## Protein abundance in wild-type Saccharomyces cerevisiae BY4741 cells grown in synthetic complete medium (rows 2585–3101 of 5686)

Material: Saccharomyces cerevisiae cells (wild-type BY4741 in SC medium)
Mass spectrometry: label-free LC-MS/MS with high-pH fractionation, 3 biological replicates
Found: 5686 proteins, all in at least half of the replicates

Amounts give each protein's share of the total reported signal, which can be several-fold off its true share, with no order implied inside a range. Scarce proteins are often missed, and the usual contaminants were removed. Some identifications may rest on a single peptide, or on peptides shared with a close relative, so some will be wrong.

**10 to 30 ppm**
Aminopeptidase (AAP1_2)
mRNA cap guanine-N(7) methyltransferase (ABD1)
Alcohol dehydrogenase 2 (ADH2)
Protein AFG1 (AFG1)
ADP-ribosylation factor GTPase-activating protein effector protein 2 (AGE2)
Probable metalloreductase AIM14 (AIM14)
Altered inheritance of mitochondria protein 46, mitochondrial (AIM46)
MICOS complex subunit MIC12 (AIM5)
Chitobiosyldiphosphodolichol beta-mannosyltransferase (ALG1)
UDP-N-acetylglucosamine transferase subunit ALG13 (ALG13)
Alpha-1,3/1,6-mannosyltransferase ALG2 (ALG2)
Dolichyl pyrophosphate Glc1Man9GlcNAc2 alpha-1,3-glucosyltransferase (ALG8)
AP-2 complex subunit beta (APL1)
AP-1 complex subunit beta-1 (APL2)
DNA-(apurinic or apyrimidinic site) endonuclease 2 (APN2)
AP-1 complex subunit sigma-1 (APS1)
Sterol O-acyltransferase 2 (ARE2)
Inositol polyphosphate multikinase (ARG82)
Protein AST2 (AST2)
Ammonia (Ammonium) transport outward (ATO2_2)
Target of rapamycin complex 2 subunit AVO1 (AVO1)
Vacuolar amino acid transporter 1 (AVT1)
alcohol dehydrogenase (AWRI1631_22260)
YHR070Wp-like protein (AWRI1631_81190)
Protein BCP1 (BCP1)
Bromodomain-containing factor 1 (BDF1)
Protein transport protein BET1 (BET1)
Biotin synthase, mitochondrial (BIO2)
Kynurenine formamidase (BNA7)
Biotin--protein ligase (BPL1)
Bile pigment transporter 1 (BPT1)
E3 ubiquitin-protein ligase BRE1 (BRE1)
Vacuolar-sorting protein BRO1 (BRO1)
BRO domain-containing protein 1 (BRO1_2)
Protein BTN2 (BTN2)
Inhibitory regulator protein BUD2/CLA2 (BUD2)
U3 small nucleolar RNA-associated protein 16 (BUD21)
Bud site selection protein 3 (BUD3)
EKC/KEOPS complex subunit BUD32 (BUD32)
Bud site selection protein 6 (BUD6_1)
Binder of USO1 and GRH1 protein 1 (BUG1)
Negative cofactor 2 complex subunit alpha (BUR6)
YGR117C-like protein (C1Q_02297)
Dephospho-CoA kinase CAB5 (CAB5)
5-demethoxyubiquinone hydroxylase, mitochondrial (CAT5)
Centromere-binding protein 1 (CBF1)
Protein CCC1 (CCC1)
Calcium-channel protein CCH1 (CCH1_3)
Translation initiation factor eIF2 assembly protein (CDC123)
Cell division control protein 31 (CDC31)
General negative regulator of transcription subunit 2 (CDC36)
Cell cycle serine/threonine-protein kinase CDC5/MSD2 (CDC5)
diacylglycerol cholinephosphotransferase (CENPK1137D_2550)
Nup116p (CENPK1137D_77)
Cytosolic Fe-S cluster assembly factor CFD1 (CFD1)
Protein CFT1 (CFT1)
Cleavage factor two protein 2 (CFT2)
Chitin synthase 3 (CHS3)
Chitin biosynthesis protein CHS5 (CHS5)
Calcium/calmodulin-dependent protein kinase I (CMK1)
DNA damage-binding protein CMR1 (CMR1)
Cytochrome c oxidase assembly factor 1 (COA1)
Cytochrome c oxidase assembly factor 3, mitochondrial (COA3)
Cytochrome c oxidase assembly factor 6 (COA6)
Conserved oligomeric Golgi complex subunit 5 (COG5)
Ubiquinone biosynthesis monooxygenase COQ6, mitochondrial (COQ6)
Protein COS8 (COS8)
Cytochrome c oxidase assembly protein COX11, mitochondrial (COX11)
Cytochrome c oxidase subunit 5A, mitochondrial (COX5A)
Protein CASP (COY1)
Peptidyl-prolyl cis-trans isomerase B (CPR2)
Probable S-adenosylmethionine-dependent methyltransferase CRG1 (CRG1)
Transcription factor CSR2 (CSR2)
[RNA-polymerase]-subunit kinase (CTK1_2)
Protein required for normal CLN1 and CLN2 G1 cyclin expression (CTR9_1)
Cu(2+) suppressing and bleomycin sensitive protein 1 (CUB1)
Coupling of ubiquitin conjugation to ER degradation protein 1 (CUE1)
CUE domain-containing protein CUE4 (CUE4)
Presequence protease, mitochondrial (CYM1)
Cell cycle protein kinase DBF2 (DBF2)
Delta(3,5)-Delta(2,4)-dienoyl-CoA isomerase (DCI1)
Inactive diphosphatase DCS2 (DCS2)
5'-(N(7)-methyl 5'-triphosphoguanosine)-(mRNA) diphosphatase (DCS2_2)
Diphosphoinositol polyphosphate phosphohydrolase DDP1 (DDP1)
Broad-range acid phosphatase DET1 (DET1)
DER1-like family member protein 1 (DFM1)
DOA4-independent degradation protein 4 (DID4)
Down-regulator of invasive growth 1 (DIG1)
D-lactate dehydrogenase (cytochrome) (DLD1_2)
Protein DOS2 (DOS2)
DNA polymerase epsilon subunit D (DPB4)
Diphthine--ammonia ligase (DPH6)
Diacylglycerol pyrophosphate phosphatase 1 (DPP1)
Exoribonuclease II, mitochondrial (DSS1)
Probable glutamine amidotransferase DUG3 (DUG3)
DNA damage response protein kinase DUN1 (DUN1)
Chromatin modification-related protein EAF1 (EAF1)
Large ribosomal subunit protein mL40 (EC1118_1D0_7734g)
EC1118_1G1_5864p (EC1118_1G1_5864g)
Protein ECM25 (ECM25)
3-methyl-2-oxobutanoate hydroxymethyltransferase (ECM31)
Glutathione S-transferase omega-like 2 (ECM4)
rRNA-processing protein EFG1 (EFG1)
Protein EFR3 (EFR3)
Small ribosomal subunit protein mS47 (EHD3)
Ethanolamine kinase (EKI1)
Elongator complex protein 4 (ELP4)
Probable oxidoreductase ENV9 (ENV9)
ER-retained PMA1-suppressing protein 1 (EPS1)
Choline/ethanolaminephosphotransferase 1 (EPT1)
Delta(14)-sterol reductase ERG24 (ERG24)
ER-localized J domain-containing protein 5 (ERJ5)
Protein ERP3 (ERP3)
Sulfhydryl oxidase (ERV1_1)
ER-derived vesicles protein ERV41 (ERV41)
Pre-rRNA-processing protein ESF2 (ESF2)
Medium-chain fatty acid-CoA ligase faa2 (FAA2_3)
1-phosphatidylinositol 3-phosphate 5-kinase FAB1 (FAB1)
Fructose-2,6-bisphosphatase (FBP26)
Ferroxidase fet3 (FET3_2)
Pre-mRNA polyadenylation factor FIP1 (FIP1)
Uncharacterized mitochondrial membrane protein FMP10 (FMP10)
Protein FMP42 (FMP42)
Methionyl-tRNA formyltransferase, mitochondrial (FMT1)
Peroxisomal hydratase-dehydrogenase-epimerase (FOX2)
Peroxisomal hydratase-dehydrogenase-epimerase (FOX2_3)
FK506-binding protein 4 (FPR4)
Putative Xaa-Pro aminopeptidase FRA1 (FRA1)
Xaa-Pro aminopeptidase (FRA1_1)
Ferric/cupric reductase transmembrane component 1 (FRE1)
Family of serine hydrolases 2 (FSH2)
Family of serine hydrolases 3 (FSH3_2)
GPI transamidase component GAA1 (GAA1)
Glycosyl phosphatidyl inositol protein transamidase complex subunit (GAA1_2)
Glutathione-specific gamma-glutamylcyclotransferase (GCG1)
NAD-specific glutamate dehydrogenase (GDH2)
Rab GDP-dissociation inhibitor (GDI1)
Anion/proton exchange transporter GEF1 (GEF1)
mRNA transport factor GFD1 (GFD1)
ADP-ribosylation factor-binding protein GGA1 (GGA1)
1,4-alpha-glucan-branching enzyme (GLC3)
1,4-alpha-glucan-branching enzyme (GLC3_2)
mRNA export factor GLE1 (GLE1)
mRNA export factor GLE2 (GLE2)
hydroxyacylglutathione hydrolase (GLO2_2)
Guanine nucleotide-binding protein subunit beta 1 (GPB1)
Phosphoglycerate mutase 2 (GPM2)
GPN-loop GTPase 3 (GPN3)
Jacalin-type lectin domain-containing protein (GRS66_008370)
Mannosyl-oligosaccharide glucosidase (GRS66_010007)
Uncharacterized protein (GRS66_010577)
Monothiol glutaredoxin-7 (GRX7)
Glutamate--cysteine ligase (GSH1)
Protein GTS1 (GTS1)
Transcriptional activator HAA1 (HAA1)
Elongation factor 1 alpha-like protein (HBS1)
DNA polymerase alpha-associated DNA helicase A (HCS1)
Histone deacetylase HDA1 (HDA1)
Protoporphyrinogen oxidase (HEM14)
Uroporphyrinogen-III synthase (HEM4)
3-hydroxy-3-methylglutaryl-coenzyme A reductase 2 (HMG2)
Histidine protein methyltransferase 1 (HPM1)
Heat shock transcription factor (HSF1)
Probable serine/threonine-protein kinase HSL1 (HSL1)
DNA mismatch repair protein HSM3 (HSM3_1)
NAD-dependent protein deacetylase HST2 (HST2)
Isoamyl acetate-hydrolyzing esterase (IAH1)
Ketol-acid reductoisomerase, mitochondrial (ILV5_2)
Large ribosomal subunit protein bL19m (IMG1)
Inclusion body clearance protein IML2 (IML2)
Inner kinetochore subunit IML3 (IML3)
Phosphatidylinositol 4,5-bisphosphate 5-phosphatase INP54 (INP54)
ISWI one complex protein 2 (IOC2)
Increased recombination centers protein 21 (IRC21)
Increased recombination centers protein 22 (IRC22)
ISWI chromatin-remodeling complex ATPase ISW2 (ISW2)
Intrastrand cross-link recognition protein (IXR1)
Protein JLP2 (JLP2)
Protein JSN1 (JSN1)
K7_Eps1p (K7_EPS1)
Large ribosomal subunit protein mL38 (K7_MRPL35)
K7_Stp22p (K7_STP22)
K7_Swa2p (K7_SWA2)
K7_Ylr345wp (K7_YLR345W)
tRNA N6-adenosine threonylcarbamoyltransferase (KAE1)
Inositol hexakisphosphate kinase 1 (KCS1)
Kelch repeat-containing protein 1 (KEL1_2)
Serine/threonine protein kinase KIN1 (KIN1)
Target of rapamycin complex 1 subunit KOG1 (KOG1)
Serine/threonine-protein kinase KSP1 (KSP1)
Ceramide synthase LAG1 (LAG1)
serine C-palmitoyltransferase (LCB1_2)
Sphingoid long chain base kinase 4 (LCB4)
Protein LDB19 (LDB19)
Mitochondrial carrier protein LEU5 (LEU5)
Lipoyl synthase, mitochondrial (LIP5)
ELMO family protein LMO1 (LMO1)
Endoplasmic reticulum junction formation protein lunapark (LNP1)
Lysophosphatidic acid:oleoyl-CoA acyltransferase 1 (LOA1)
Protein LTO1 (LTO1)
Protein LTV1 (LTV1)
Spindle assembly checkpoint component MAD1 (MAD1)
DNA-3-methyladenine glycosylase (MAG1)
Ribosome biogenesis protein MAK21 (MAK21)
Cell agglutination protein Mam3 (MAM3_2)
Inner membrane mitoribosome receptor MBA1, mitochondrial (MBA1)
DNA replication licensing factor MCM6 (MCM6)
DNA replication licensing factor MCM7 (MCM7)
ATP-binding protein (MCX1_2)
Putative mitochondrial cysteine synthase (MCY1)
Methylthioribulose-1-phosphate dehydratase (MDE1)
Midasin (MDN1)
GTPase-activating protein GYP2 (MDR1)
Mitochondrial division protein 1 (MDV1)
Folylpolyglutamate synthase (MET7)
MAP-homologous protein 1 (MHP1)
Large ribosomal subunit protein mL67 (MHR1)
Transcriptional regulator MIT1 (MIT1)
Mitochondrial intermembrane space cysteine motif-containing protein MIX17 (MIX17)
Myosin light chain 2 (MLC2)
Probable alpha-1,6-mannosyltransferase MNN10 (MNN10)
Mannosyltransferase regulator 4 (MNN4)
TATA-binding protein-associated factor MOT1 (MOT1)
CCR4-NOT transcriptional complex subunit (MOT2)
Mitochondrial peculiar membrane protein 1 (MPM1)
U3 small nucleolar RNA-associated protein MPP10 (MPP10)
Double-strand break repair protein MRE11 (MRE11)
Small ribosomal subunit protein mS27 (MRP13)
Small ribosomal subunit protein bS6m (MRP17)
Large ribosomal subunit protein uL23m (MRP20)
Large ribosomal subunit protein uL23m (MRP20_2)
Small ribosomal subunit protein uS2m (MRP4)
Large ribosomal subunit protein mL57 (MRPL15)
54S ribosomal protein L22, mitochondrial (MRPL22_2)
Large ribosomal subunit protein mL59 (MRPL25)
Large ribosomal subunit protein mL43 (MRPL51)
Large ribosomal subunit protein uL6m (MRPL6)
Large ribosomal subunit protein uL5m (MRPL7)
Large ribosomal subunit protein uL3m (MRPL9)
Small ribosomal subunit protein mS45 (MRPS35)
Small ribosomal subunit protein uS5m (MRPS5)
Small ribosomal subunit protein uS8m (MRPS8_2)
Meiotic sister-chromatid recombination protein 3 (MSC3)
Maintenance of telomere capping protein 3, mitochondrial (MTC3)
Myosin-1 (MYO1)
Class II myosin (MYO1_2)
Mitochondrial zinc maintenance protein 1, mitochondrial (MZM1)
mRNA-binding protein nab2 (NAB2_2)
Small ribosomal subunit protein uS4m (NAM9)
Probable 26S proteasome regulatory subunit p27 (NAS2)
Cytoplasmic tRNA 2-thiolation protein 2 (NCS2)
Nucleoporin NDC1 (NDC1)
Non-histone protein 10 (NHP10)
Protein N-terminal and lysine N-methyltransferase EFM7 (NNT1_2)
20S-pre-rRNA D-site endonuclease NOB1 (NOB1)
Nucleolar complex protein 4 (NOC4)
Ribosome biogenesis protein NOP53 (NOP53)
General negative regulator of transcription subunit 3 (NOT3)
Nicotinamide riboside kinase (NRK1)
Non-structural maintenance of chromosome element 3 (NSE3)
Protein NSG2 (NSG2)
Protein N-terminal amidase (NTA1)
Trehalase (NTH2_2)
Nucleoporin NUP145 (NUP145)
Nucleoporin NUP157 (NUP157)
Nucleoporin NUP49/NSP49 (NUP49)
Nucleoporin NUP84 (NUP84)
Dehydrodolichyl diphosphate synthase complex subunit NUS1 (NUS1)
Nucleus-vacuole junction protein 2 (NVJ2)
Vacuolar v-SNARE NYV1 (NYV1)
Initiation-specific alpha-1,6-mannosyltransferase (OCH1)
Mitochondrial intermediate peptidase (OCT1)
Mitochondrial 2-oxodicarboxylate carrier 2 (ODC2)
Origin recognition complex subunit 3 (ORC3)
Oxysterol-binding protein 1 (OSH2_2)
Oxysterol-binding protein homolog 7 (OSH7)
Ubiquitin thioesterase OTU1 (OTU1)
Proteasome chaperone 1 (PBA1)
Nucleolar component of the pachytene checkpoint (PCH2_1)
Transcription factor PDR1 (PDR1)
ATP-dependent permease PDR12 (PDR12)
Phosphatidylinositol transfer protein PDR17 (PDR17)
Peflin (PEF1)
Protein PET10 (PET10)
Peroxisomal membrane protein PEX25 (PEX25)
Peroxisomal biogenesis factor 3 (PEX3)
Peroxisomal targeting signal receptor (PEX5)
Peroxisomal ATPase PEX6 (PEX6)
Phosphatidylglycerol phospholipase C (PGC1)
Low-affinity phosphate transporter PHO90 (PHO90)
Low-affinity phosphate transporter PHO91 (PHO91)
[PSI+] inducibility protein 3 (PIN3)
[Pyruvate dehydrogenase (acetyl-transferring)] kinase 2, mitochondrial (PKP2)
V-type ATPase assembly factor PKR1 (PKR1)
Peptide-N(4)-(N-acetyl-beta-glucosaminyl)asparagine amidase (PNG1)
ADP-ribose 1''-phosphate phosphatase (POA1)
Nicotinamide mononucleotide adenylyltransferase (POF1)
DNA polymerase delta catalytic subunit (POL3)
Nucleoporin POM34 (POM34)
Poly(A) ribonuclease POP2 (POP2)
Ribonucleases P/MRP protein subunit POP8 (POP8)
NADH kinase POS5, mitochondrial (POS5)
tRNA wybutosine-synthesizing protein 4 (PPM2)
Endopolyphosphatase (PPN1)
DNA primase small subunit (PRI1)
Pre-mRNA-splicing factor ATP-dependent RNA helicase-like protein PRP2 (PRP2)
Pre-mRNA-splicing ATP-dependent RNA helicase PRP28 (PRP28)
Pre-mRNA-processing protein 45 (PRP45)
Pre-mRNA-splicing factor 6 (PRP6)
Serine/threonine-protein kinase PRR2 (PRR2)
Phosphatidylserine decarboxylase proenzyme 1, mitochondrial (PSD1)
Phosphatase PSR1 (PSR1)
[Pyruvate dehydrogenase [acetyl-transferring]]-phosphatase 1, mitochondrial (PTC5)
[Pyruvate dehydrogenase [acetyl-transferring]]-phosphatase 2, mitochondrial (PTC6)
Protein PXR1 (PXR1)
Pyruvate kinase 2 (PYK2)
Protein farnesyltransferase/geranylgeranyltransferase type-1 subunit alpha (RAM2)
5'-3' exoribonuclease 2 (RAT1)
RNA-binding suppressor of PAS kinase protein 1 (RBS1)
Transcriptional regulatory protein RCO1 (RCO1)
Cytoplasmic 60S subunit biogenesis factor REH1 (REH1)
Partitioning protein REP1 (REP1)
Oligoribonuclease, mitochondrial (REX2)
Regulator of the glycerol channel 1 (RGC1)
Rho-GTPase-activating protein RGD2 (RGD2)
GTP-binding protein RHO5 (RHO5)
Ribosome assembly protein 1 (RIA1)
Serine/threonine-protein kinase RIM11/MSD1 (RIM11)
pH-response regulator protein palA/RIM20 (RIM20)
Serine/threonine-protein kinase RIO1 (RIO1)
Mediator of RNA polymerase II transcription subunit 19 (ROX3)
DNA-directed RNA polymerase III subunit RPC10 (RPC11)
DNA-directed RNA polymerase III subunit RPC4 (RPC53)
Histone deacetylase RPD3 (RPD3)
Ribonuclease P protein component, mitochondrial (RPM2)
Serine/threonine-protein phosphatase 2A activator 1 (RRD1)
Exosome complex component RRP42 (RRP42)
Ribosome assembly protein 3 (RSA3)
Chromatin structure-remodeling complex subunit rsc1 (RSC1_2)
Chromatin structure-remodeling complex subunit RSC4 (RSC4)
Chromatin structure-remodeling complex protein RSC58 (RSC58)
Chromatin structure-remodeling complex protein RSC6 (RSC6)
Small ribosomal subunit protein uS10m (RSM10)
Small ribosomal subunit protein bS18m (RSM18)
Small ribosomal subunit protein uS19m (RSM19)
Small ribosomal subunit protein mS29 (RSM23_1)
Small ribosomal subunit protein mS35 (RSM24_2)
Small ribosomal subunit protein mS42 (RSM26)
RNA polymerase II subunit B1 CTD phosphatase RTR1 (RTR1)
tRNA (34-2'-O)-methyltransferase regulator RTT10 (RTT10)
Regulator of Ty1 transposition protein 102 (RTT102)
Regulator of Ty1 transposition protein 103 (RTT103)
NEDD8-like protein RUB1 (RUB1)
UBA domain-containing protein RUP1 (RUP1)
Transcriptional regulatory protein RXT2 (RXT2)
Pre-mRNA-splicing factor SAD1 (SAD1)
Sorting assembly machinery 35 kDa subunit (SAM35)
Protein transport protein SBH2 (SBH2)
Protein SCO1, mitochondrial (SCO1)
Transgelin (SCP1)
protein-tyrosine-phosphatase (SCRG_00717)
Rhodanese domain-containing protein (SCRG_01666)
Major facilitator superfamily (MFS) profile domain-containing protein (SCY_2625)
RNA helicase (SCY_3968)
Protein SDA1 (SDA1)
Succinate dehydrogenase [ubiquinone] cytochrome b subunit, mitochondrial (SDH3)
Succinate dehydrogenase assembly factor 2, mitochondrial (SDH5)
Succinate dehydrogenase assembly factor 4, mitochondrial (SDH8)
Protein transport protein SEC1 (SEC1)
Exocyst complex component SEC10 (SEC10)
Rab guanine nucleotide exchange factor SEC2 (SEC2)
Exocyst complex component SEC6 (SEC6)
Eisosome protein SEG1 (SEG1)
tRNA-splicing endonuclease subunit SEN15 (SEN15)
Protein SGM1 (SGM1)
RNA-binding protein SGN1 (SGN1)
SWI5-dependent HO expression protein 4 (SHE4)
High osmolarity signaling protein SHO1 (SHO1)
Nucleotide exchange factor SIL1 (SIL1)
Membrane-anchored lipid-binding protein SIP3 (SIP3)
Transcription factor SKN7 (SKN7)
Protein SLF1 (SLF1)
Kinetochore protein SLK19 (SLK19)
Phosphatidylinositol 4,5-bisphosphate-binding protein SLM2 (SLM2)
Small nuclear ribonucleoprotein Sm D1 (SMD1)
Small nuclear ribonucleoprotein Sm D2 (SMD2)
Protein SMY2 (SMY2)
Kinesin-like protein (SMY2_2)
ATP-binding cassette transporter snq2 (SNQ2_2)
Sorting nexin-3 (SNX3)
Protein SOK2 (SOK2)
Protein SPA2 (SPA2)
Spindle pole body component 110 (SPC110)
Spindle pole body component SPC42 (SPC42)
S-adenosylmethionine decarboxylase proenzyme (SPE2)
Spermine synthase SPE4 (SPE4)
SAGA complex subunit SPT20 (SPT20)
Mediator of RNA polymerase II transcription subunit 12 (SRB8)
ESCRT-I subunit protein srn2 (SRN2_1)
GTPase-activating protein (SST2)
Guanine nucleotide-binding protein subunit beta (STE4)
Sphingolipid C4-hydroxylase SUR2 (SUR2)
Alpha N-terminal protein methyltransferase 1 (TAE1_2)
Transcription initiation factor TFIID subunit 11 (TAF11_3)
SAGA complex/transcription factor TFIID complex subunit TAF12 (TAF12)
SAGA complex/transcription factor TFIID complex subunit TAF6 (TAF6)
Transcription initiation factor TFIID subunit 9 (TAF9_2)
Tryptophan permease (TAT2)
Zinc finger protein YML081W (TDA9_2)
Telomere length regulation protein TEL2 (TEL2)
Transcription initiation factor IIE subunit beta (TFA2)
General transcription and DNA repair factor IIH subunit TFB1 (TFB1)
Transcription factor tau 138 kDa subunit (TFC3)
Sterol esterase TGL1 (TGL1)
Cholesterol esterase (TGL1_2)
Trifunctional hydroxymethylpyrimidine kinase/phosphomethylpyrimidine kinase/thiaminase (THI20_1)
THO complex subunit THP2 (THP2)
Mitochondrial import inner membrane translocase subunit TIM10 (TIM10)
Transketolase 2 (TKL2)
Translation machinery-associated protein 10 (TMA10)
Transcription initiation factor IIA large subunit (TOA1)
Protein TOM71 (TOM71)
cAMP-dependent protein kinase type 2 (TPK2)
tRNA (uracil(54)-C(5))-methyltransferase (TRM2)
tRNA (32-2'-O)-methyltransferase regulator TRM732 (TRM732)
tRNA (Guanine-N(7)-)-methyltransferase non-catalytic subunit trm82 (TRM82_2)
Trafficking protein particle complex subunit 31 (TRS31)
Golgi apparatus membrane protein TVP18 (TVP18)
tRNA wybutosine-synthesizing protein 3 (TYW3)
Adenylyltransferase and sulfurtransferase UBA4 (UBA4)
Ubiquitin-conjugating enzyme E2-16 kDa (UBC5)
Ubiquitin-conjugating enzyme E2 6 (UBC6)
Ubiquitin carboxyl-terminal hydrolase 13 (UBP13)
Ubiquitin carboxyl-terminal hydrolase 7 (UBP7)
E3 ubiquitin-protein ligase (UBR1_2)
UBX domain-containing protein 5 (UBX5)
Ubiquitin fusion degradation protein 1 (UFD1)
Ubiquitin fusion degradation protein 4 (UFD4)
Syntaxin UFE1 (UFE1)
ULP1-interacting protein 4 (UIP4)
CTP synthase (URA7_2)
Ubiquitin-related modifier 1 (URM1)
U3 snoRNP protein (UTP20_2)
Vacuolar basic amino acid transporter 4 (VBA4)
Histone H1 (VIN7_10332)
Mitochondrial 15S rRNA processing factor CCM1 (VIN7_1933)
Ecm29p (VIN7_2072)
Serine/threonine-protein kinase CBK1 (VIN7_4100)
Dep1p (VIN7_5395)
Galactokinase (VIN7_5541)
Elongation factor 1-alpha (VIN7_5628)
Nop14p (VIN7_6008)
3-hydroxyisobutyryl-CoA hydrolase (VIN7_6157)
Mnn10p (VIN7_6336)
Exg2p (VIN7_6351)
Gea2p (VIN7_6630)
Phospholipid-transporting ATPase (VIN7_6807)
SWR1-complex protein 4 (VIN7_7171)
YGR017W-like protein (VIN7_7183)
YGR205W-like protein (VIN7_7345)
Pih1p (VIN7_7503)
Terpene cyclase/mutase family member (VIN7_7536)
Snp1p (VIN7_7766)
ornithine carbamoyltransferase (VIN7_7961)
ATP-dependent RNA helicase (VIN7_8012)
U3 small nucleolar ribonucleoprotein protein MPP10 (VIN7_8034)
YJR003C-like protein (VIN7_8035)
RNA annealing protein YRA2 (VIN7_8224)
Trm9p (VIN7_9058)
YMR102C-like protein (VIN7_9163)
Ald3p (VIN7_9224)
Ald2p (VIN7_9225)
Ribosome assembly protein 1 (VIN7_9517)
Rrp40p (VIN7_9736)
Inositol hexakisphosphate and diphosphoinositol-pentakisphosphate kinase (VIP1)
Vacuolar protein sorting-associated protein 5 (VPS5)
Vacuolar protein sorting-associated protein 54 (VPS54)
Vacuolar protein sorting-associated protein 75 (VPS75)
t-SNARE VTI1 (VTI1)
Transcriptional modulator WTM2 (WTM2)
Adrenodoxin homolog, mitochondrial (YAH1)
Clathrin coat assembly protein AP180B (YAP1802)
Deoxyribonuclease Tat-D (YBL055C)
5'-deoxynucleotidase YBR242W (YBR242W)
CDC25-like phosphatase YCH1 (YCH1)
Uncharacterized protein YCR043C (YCR043C)
Condensin complex subunit 1 (YCS4)
Uncharacterized protein YDL144C (YDL144C)
Uncharacterized protein YDL157C, mitochondrial (YDL157C)
SVF1-like protein YDR222W (YDR222W)
Uncharacterized protein YDR239C (YDR239C)
Probable gluconokinase (YDR248C)
Uncharacterized protein YDR476C (YDR476C)
Uncharacterized protein YGL041W-A, mitochondrial (YGL041W-A)
Putative oligopeptide transporter YGL114W (YGL114W)
Uncharacterized protein YGR111W (YGR111W)
Uncharacterized protein YGR122W (YGR122W)
MIP18 family protein YHR122W (YHR122W)
Uncharacterized protein YKL063C (YKL063C)
CRAL-TRIO domain-containing protein YKL091C (YKL091C)
ATP-dependent DNA helicase II subunit 1 (YKU70)
Uncharacterized SVF1-like protein YLR225C (YLR225C)
Uncharacterized protein YLR361C-A (YLR361C-A)
Mitochondrial glycine transporter YMC1 (YMC1)
Carrier protein YMC2, mitochondrial (YMC2)
Uncharacterized membrane protein YML131W (YML131W)
Uncharacterized protein YMR196W (YMR196W)
Putative methyltransferase YMR310C (YMR310C)
Uncharacterized protein YNL050C (YNL050C)
Uncharacterized membrane protein YNL320W (YNL320W)
dTTP/UTP pyrophosphatase (YOR111W)
Uncharacterized protein YPL245W (YPL245W)
Uncharacterized mitochondrial carrier YPR011C (YPR011C)
GTP-binding protein YPT10 (YPT10)
Protein YSC84 (YSC84)
Calcium channel YVC1 (YVC1)
Zinc-regulated GTPase metalloprotein activator 1 (ZNG1)